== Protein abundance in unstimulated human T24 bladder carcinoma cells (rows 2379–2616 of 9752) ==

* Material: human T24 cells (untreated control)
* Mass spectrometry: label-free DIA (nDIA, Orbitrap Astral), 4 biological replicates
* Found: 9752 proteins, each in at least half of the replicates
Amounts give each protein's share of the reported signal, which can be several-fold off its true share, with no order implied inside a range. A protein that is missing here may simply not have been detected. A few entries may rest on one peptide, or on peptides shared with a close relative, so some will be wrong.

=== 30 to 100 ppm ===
* AAMP (Angio-associated migratory cell protein) [Q13685]
* ABCC1 (Multidrug resistance-associated protein 1) [P33527]
* ABI2 (Abl interactor 2) [Q9NYB9]
* ACTBL2 (Beta-actin-like protein 2) [Q562R1]
* ACTR10 (Actin-related protein 10) [Q9NZ32]
* ADD3 (Gamma-adducin) [Q9UEY8]
* ADI1 (Acireductone dioxygenase) [Q9BV57]
* AFG2A (ATPase family gene 2 protein homolog A) [Q8NB90]
* ALAD (Delta-aminolevulinic acid dehydratase) [P13716]
* APIP (Methylthioribulose-1-phosphate dehydratase) [Q96GX9]
* APLP2 (Amyloid beta precursor like protein 2) [Q06481]
* ARMC1 (Armadillo repeat-containing protein 1) [Q9NVT9]
* ARPIN (Arpin) [Q7Z6K5]
* ATP6AP2 (Renin receptor) [O75787]
* ATP6V1C1 (V-type proton ATPase subunit C 1) [P21283]
* AXL (Tyrosine-protein kinase receptor UFO) [P30530]
* BAG2 (BAG family molecular chaperone regulator 2) [O95816]
* BCAT2 (Branched-chain-amino-acid aminotransferase, mitochondrial) [O15382]
* BCL2L13 (Bcl-2-like protein 13) [Q9BXK5]
* BCS1L (Mitochondrial chaperone BCS1) [Q9Y276]
* BDH2 (Dehydrogenase/reductase SDR family member 6) [Q9BUT1]
* BMS1 (Ribosome biogenesis protein BMS1 homolog) [Q14692]
* CASP1 (Caspase-1) [P29466]
* CASP6 (Caspase-6) [P55212]
* CBL (E3 ubiquitin-protein ligase CBL) [P22681]
* CBS (Cystathionine beta-synthase) [P35520]
* CDC27 (Cell division cycle protein 27 homolog) [P30260]
* CDCP1 (CUB domain-containing protein 1) [Q9H5V8]
* CDH2 (Cadherin-2) [P19022]
* CHAMP1 (Chromosome alignment-maintaining phosphoprotein 1) [Q96JM3]
* CHMP1A (Charged multivesicular body protein 1a) [Q9HD42]
* CLUH (Clustered mitochondria protein homolog) [O75153]
* CNOT9 (CCR4-NOT transcription complex subunit 9) [Q92600]
* COA6 (Cytochrome c oxidase assembly factor 6 homolog) [Q5JTJ3]
* CYB5A (Cytochrome b5) [P00167]
* CYP51A1 (Lanosterol 14-alpha demethylase) [Q16850]
* DCTN4 (Dynactin subunit 4) [Q9UJW0]
* DDB2 (DNA damage-binding protein 2) [Q92466]
* DHX29 (ATP-dependent RNA helicase DHX29) [Q7Z478]
* DHX8 (ATP-dependent RNA helicase DHX8) [Q14562]
* DNAJC10 (DnaJ homolog subfamily C member 10) [Q8IXB1]
* DNAJC3 (DnaJ homolog subfamily C member 3) [Q13217]
* DOCK7 (Dedicator of cytokinesis protein 7) [Q96N67]
* DYNC2H1 (Cytoplasmic dynein 2 heavy chain 1) [Q8NCM8]
* EBP (3-beta-hydroxysteroid-Delta(8),Delta(7)-isomerase) [Q15125]
* EDC3 (Enhancer of mRNA-decapping protein 3) [Q96F86]
* EIF2B5 (Translation initiation factor eIF2B subunit epsilon) [Q13144]
* EIF4EBP1 (Eukaryotic translation initiation factor 4E-binding protein 1) [Q13541]
* EMC4 (ER membrane protein complex subunit 4) [Q5J8M3]
* ERMP1 (Endoplasmic reticulum metallopeptidase 1) [Q7Z2K6]
* EVA1A (Protein eva-1 homolog A) [Q9H8M9]
* EXOC2 (Exocyst complex component 2) [Q96KP1]
* EXOC3 (Exocyst complex component 3) [O60645]
* EXOC7 (Exocyst complex component 7) [Q9UPT5]
* FAHD2A (Oxaloacetate tautomerase FAHD2A, mitochondrial) [Q96GK7]
* FAM136A (Protein FAM136A) [Q96C01]
* FAM168B (Myelin-associated neurite-outgrowth inhibitor) [A1KXE4]
* FTH1 (Ferritin heavy chain) [P02794]
* GALNT7 (N-acetylgalactosaminyltransferase 7) [Q86SF2]
* GEMIN5 (Gem-associated protein 5) [Q8TEQ6]
* GIGYF2 (GRB10-interacting GYF protein 2) [Q6Y7W6]
* GIPC3 (PDZ domain-containing protein GIPC3) [Q8TF64]
* GLIPR2 (Golgi-associated plant pathogenesis-related protein 1) [Q9H4G4]
* GMPPA (Mannose-1-phosphate guanylyltransferase regulatory subunit alpha) [Q96IJ6]
* GMPPB (Mannose-1-phosphate guanylyltransferase catalytic subunit beta) [Q9Y5P6]
* GNA13 (Guanine nucleotide-binding protein subunit alpha-13) [Q14344]
* GNAQ (Guanine nucleotide-binding protein G(q) subunit alpha) [P50148]
* GNE (Bifunctional UDP-N-acetylglucosamine 2-epimerase/N-acetylmannosamine kinase) [Q9Y223]
* GPKOW (G-patch domain and KOW motifs-containing protein) [Q92917]
* GPX4 (Phospholipid hydroperoxide glutathione peroxidase GPX4) [P36969]
* GRSF1 (G-rich sequence factor 1) [Q12849]
* GSK3B (Glycogen synthase kinase-3 beta) [P49841]
* GTF2B (Transcription initiation factor IIB) [Q00403]
* GTF2F1 (General transcription factor IIF subunit 1) [P35269]
* H1-1 (Histone H1.1) [Q02539]
* HAT1 (Histone acetyltransferase type B catalytic subunit) [O14929]
* HDAC2 (Histone deacetylase 2) [Q92769]
* HNRNPH2 (Heterogeneous nuclear ribonucleoprotein H2) [P55795]
* HSPA13 (Heat shock 70 kDa protein 13) [P48723]
* IGF2BP3 (Insulin-like growth factor 2 mRNA-binding protein 3) [O00425]
* IMPDH1 (Inosine-5'-monophosphate dehydrogenase 1) [P20839]
* INF2 (Inverted formin-2) [Q27J81]
* ISYNA1 (Inositol-3-phosphate synthase 1) [Q9NPH2]
* ITPR3 (Inositol 1,4,5-trisphosphate-gated calcium channel ITPR3) [Q14573]
* IWS1 (Protein IWS1 homolog) [Q96ST2]
* KDM1A (Lysine-specific histone demethylase 1A) [O60341]
* KIF13B (Kinesin-like protein KIF13B) [Q9NQT8]
* KIF23 (Kinesin-like protein KIF23) [Q02241]
* KIF5C (Kinesin heavy chain isoform 5C) [O60282]
* KPNA4 (Importin subunit alpha-3) [O00629]
* KYAT3 (Kynurenine--oxoglutarate transaminase 3) [Q6YP21]
* L2HGDH (L-2-hydroxyglutarate dehydrogenase, mitochondrial) [Q9H9P8]
* LARP4B (La-related protein 4B) [Q92615]
* LEO1 (RNA polymerase-associated protein LEO1) [Q8WVC0]
* LIG1 (DNA ligase 1) [P18858]
* LOC102724159 (Utp12 domain-containing protein) [A0A0B4J2E5]
* LRBA (Lipopolysaccharide-responsive and beige-like anchor protein) [P50851]
* LSM14B (Protein LSM14 homolog B) [Q9BX40]
* LYPLA2 (Acyl-protein thioesterase 2) [O95372]
* METTL3 (N(6)-adenosine-methyltransferase catalytic subunit METTL3) [Q86U44]
* MGME1 (Mitochondrial genome maintenance exonuclease 1) [Q9BQP7]
* MIEN1 (Migration and invasion enhancer 1) [Q9BRT3]
* MPI (Mannose-6-phosphate isomerase) [P34949]
* MRPL21 (Large ribosomal subunit protein bL21m) [Q7Z2W9]
* MRPL23 (Large ribosomal subunit protein uL23m) [Q16540]
* MRPL3 (Large ribosomal subunit protein uL3m) [P09001]
* MRPL33 (Large ribosomal subunit protein bL33m) [O75394]
* MRPL47 (Large ribosomal subunit protein uL29m) [Q9HD33]
* MRPL49 (Large ribosomal subunit protein mL49) [Q13405]
* MRPL50 (Large ribosomal subunit protein mL50) [Q8N5N7]
* MRPL9 (Large ribosomal subunit protein bL9m) [Q9BYD2]
* MRPS17 (Small ribosomal subunit protein uS17m) [Q9Y2R5]
* MRPS35 (Small ribosomal subunit protein mS35) [P82673]
* MRPS6 (Small ribosomal subunit protein bS6m) [P82932]
* MRPS9 (Small ribosomal subunit protein uS9m) [P82933]
* NAA25 (N-alpha-acetyltransferase 25, NatB auxiliary subunit) [Q14CX7]
* NCBP2 (Nuclear cap-binding protein subunit 2) [P52298]
* NCLN (BOS complex subunit NCLN) [Q969V3]
* NCOA5 (Nuclear receptor coactivator 5) [Q9HCD5]
* NDUFA11 (NADH dehydrogenase [ubiquinone] 1 alpha subcomplex subunit 11) [Q86Y39]
* NDUFA12 (NADH dehydrogenase [ubiquinone] 1 alpha subcomplex subunit 12) [Q9UI09]
* NDUFAF3 (NADH dehydrogenase [ubiquinone] 1 alpha subcomplex assembly factor 3) [Q9BU61]
* NDUFB1 (NADH dehydrogenase [ubiquinone] 1 beta subcomplex subunit 1) [O75438]
* NDUFB4 (NADH dehydrogenase [ubiquinone] 1 beta subcomplex subunit 4) [O95168]
* NDUFB9 (NADH dehydrogenase [ubiquinone] 1 beta subcomplex subunit 9) [Q9Y6M9]
* NELFCD (Negative elongation factor C/D) [Q8IXH7]
* NEU1 (Sialidase-1) [Q99519]
* NFYC (Nuclear transcription factor Y subunit gamma) [Q13952]
* NIPSNAP2 (Protein NipSnap homolog 2) [O75323]
* NKRF (NF-kappa-B-repressing factor) [O15226]
* NMD3 (60S ribosomal export protein NMD3) [Q96D46]
* NOP53 (Ribosome biogenesis protein NOP53) [Q9NZM5]
* NOSIP (Nitric oxide synthase-interacting protein) [Q9Y314]
* NUFIP2 (FMR1-interacting protein NUFIP2) [Q7Z417]
* NUP43 (Nucleoporin Nup43) [Q8NFH3]
* OASL (2'-5'-oligoadenylate synthase-like protein) [Q15646]
* OCRL (Inositol polyphosphate 5-phosphatase OCRL) [Q01968]
* ODF2L (Protein BCAP) [Q9ULJ1]
* OGA (Protein O-GlcNAcase) [O60502]
* OSTC (Oligosaccharyltransferase complex subunit OSTC) [Q9NRP0]
* PALM2AKAP2 (PALM2-AKAP2 fusion protein) [Q9Y2D5]
* PARP14 (Protein mono-ADP-ribosyltransferase PARP14) [Q460N5]
* PAX8 (Paired box protein Pax-8) [Q06710]
* PCLAF (PCNA-associated factor) [Q15004]
* PCM1 (Pericentriolar material 1 protein) [Q15154]
* PCYT2 (Ethanolamine-phosphate cytidylyltransferase) [Q99447]
* PEX19 (Peroxisomal biogenesis factor 19) [P40855]
* PHLDB2 (Pleckstrin homology-like domain family B member 2) [Q86SQ0]
* PIGT (GPI-anchor transamidase component PIGT) [Q969N2]
* PIK3C3 (Phosphatidylinositol 3-kinase catalytic subunit type 3) [Q8NEB9]
* PITPNA (Phosphatidylinositol transfer protein alpha isoform) [Q00169]
* PLAA (Phospholipase A-2-activating protein) [Q9Y263]
* PML (Protein PML) [P29590]
* POLR1C (DNA-directed RNA polymerases I and III subunit RPAC1) [O15160]
* POLR2A (DNA-directed RNA polymerase II subunit RPB1) [P24928]
* PPIL3 (Peptidyl-prolyl cis-trans isomerase-like 3) [Q9H2H8]
* PPL (Periplakin) [O60437]
* PPP1R8 (Nuclear inhibitor of protein phosphatase 1) [Q12972]
* PPP4R3A (Serine/threonine-protein phosphatase 4 regulatory subunit 3A) [Q6IN85]
* PRCP (Lysosomal Pro-X carboxypeptidase) [P42785]
* PRIM1 (DNA primase small subunit) [P49642]
* PTPN12 (Tyrosine-protein phosphatase non-receptor type 12) [Q05209]
* PTPRF (Receptor-type tyrosine-protein phosphatase F) [P10586]
* PUDP (Pseudouridine-5'-phosphatase) [Q08623]
* PUM1 (Pumilio homolog 1) [Q14671]
* PYM1 (Partner of Y14 and mago) [Q9BRP8]
* RAB13 (Ras-related protein Rab-13) [P51153]
* RAB23 (Ras-related protein Rab-23) [Q9ULC3]
* RAB34 (Ras-related protein Rab-34) [Q9BZG1]
* RABGAP1 (Rab GTPase-activating protein 1) [Q9Y3P9]
* RABGGTA (Geranylgeranyl transferase type-2 subunit alpha) [Q92696]
* RABL6 (Rab-like protein 6) [Q3YEC7]
* RAD21 (Double-strand-break repair protein rad21 homolog) [O60216]
* RB1 (Retinoblastoma-associated protein) [P06400]
* RBFOX2 (RNA binding protein fox-1 homolog 2) [O43251]
* RBM28 (RNA-binding protein 28) [Q9NW13]
* RBMS2 (RNA-binding motif, single-stranded-interacting protein 2) [Q15434]
* RER1 (Protein RER1) [O15258]
* RFC1 (Replication factor C subunit 1) [P35251]
* RNF2 (E3 ubiquitin-protein ligase RING2) [Q99496]
* RPL36A (Large ribosomal subunit protein eL42) [P83881]
* RRP1 (Ribosomal RNA processing protein 1 homolog A) [P56182]
* RRP1B (Ribosomal RNA processing protein 1 homolog B) [Q14684]
* RTF2 (Replication termination factor 2) [Q9BY42]
* SCOC (Short coiled-coil protein) [Q9UIL1]
* SCPEP1 (Retinoid-inducible serine carboxypeptidase) [Q9HB40]
* SCYL1 (N-terminal kinase-like protein) [Q96KG9]
* SDC4 (Syndecan-4) [P31431]
* SEC16A (Protein transport protein Sec16A) [O15027]
* SEH1L (Nucleoporin SEH1) [Q96EE3]
* SF3B5 (Splicing factor 3B subunit 5) [Q9BWJ5]
* SGTB (Small glutamine-rich tetratricopeptide repeat-containing protein beta) [Q96EQ0]
* SHC1 (SHC-transforming protein 1) [P29353]
* SKIC8 (Superkiller complex protein 8) [Q9GZS3]
* SLAIN2 (SLAIN motif-containing protein 2) [Q9P270]
* SLC12A4 (Solute carrier family 12 member 4) [Q9UP95]
* SMIM20 (Small integral membrane protein 20) [Q8N5G0]
* SPR (Sepiapterin reductase) [P35270]
* SPRYD4 (SPRY domain-containing protein 4) [Q8WW59]
* STK25 (Serine/threonine-protein kinase 25) [O00506]
* STRN3 (Striatin-3) [Q13033]
* STXBP1 (Syntaxin-binding protein 1) [P61764]
* STXBP2 (Syntaxin-binding protein 2) [Q15833]
* STXBP3 (Syntaxin-binding protein 3) [O00186]
* SUPT5H (Transcription elongation factor SPT5) [O00267]
* SURF6 (Surfeit locus protein 6) [O75683]
* SYNE2 (Nesprin-2) [Q8WXH0]
* TBCE (Tubulin-specific chaperone E) [Q15813]
* TBRG4 (FAST kinase domain-containing protein 4) [Q969Z0]
* TGFB1I1 (Transforming growth factor beta-1-induced transcript 1 protein) [O43294]
* THOC3 (THO complex subunit 3) [Q96J01]
* TIMM9 (Mitochondrial import inner membrane translocase subunit Tim9) [Q9Y5J7]
* TMED5 (Transmembrane emp24 domain-containing protein 5) [Q9Y3A6]
* TMEM214 (Transmembrane protein 214) [Q6NUQ4]
* TMEM30A (Cell cycle control protein 50A) [Q9NV96]
* TMEM70 (Transmembrane protein 70, mitochondrial) [Q9BUB7]
* TOMM20 (Mitochondrial import receptor subunit TOM20 homolog) [Q15388]
* TOMM7 (Mitochondrial import receptor subunit TOM7 homolog) [Q9P0U1]
* TRAPPC1 (Trafficking protein particle complex subunit 1) [Q9Y5R8]
* TRIM21 (E3 ubiquitin-protein ligase TRIM21) [P19474]
* TRMT112 (Multifunctional methyltransferase subunit TRM112-like protein) [Q9UI30]
* TRMT6 (tRNA (adenine(58)-N(1))-methyltransferase non-catalytic subunit TRM6) [Q9UJA5]
* TSC22D1 (TSC22 domain family protein 1) [Q15714]
* TSEN34 (tRNA-splicing endonuclease subunit Sen34) [Q9BSV6]
* TSR1 (Pre-rRNA-processing protein TSR1 homolog) [Q2NL82]
* TUBGCP2 (Gamma-tubulin complex component 2) [Q9BSJ2]
* TXNRD2 (Thioredoxin reductase 2, mitochondrial) [Q9NNW7]
* UBE3A (Ubiquitin-protein ligase E3A) [Q05086]
* UBFD1 (Ubiquitin domain-containing protein UBFD1) [O14562]
* UBXN4 (UBX domain-containing protein 4) [Q92575]
* VAC14 (Protein VAC14 homolog) [Q08AM6]
* VAMP7 (Vesicle-associated membrane protein 7) [P51809]
* VPS35L (VPS35 endosomal protein-sorting factor-like) [Q7Z3J2]
* VPS52 (Vacuolar protein sorting-associated protein 52 homolog) [Q8N1B4]
* WDR3 (WD repeat-containing protein 3) [Q9UNX4]
* YAP1 (Transcriptional coactivator YAP1) [P46937]
* YIF1B (Protein YIF1B) [Q5BJH7]
* ZMYND8 (MYND-type zinc finger-containing chromatin reader ZMYND8) [Q9ULU4]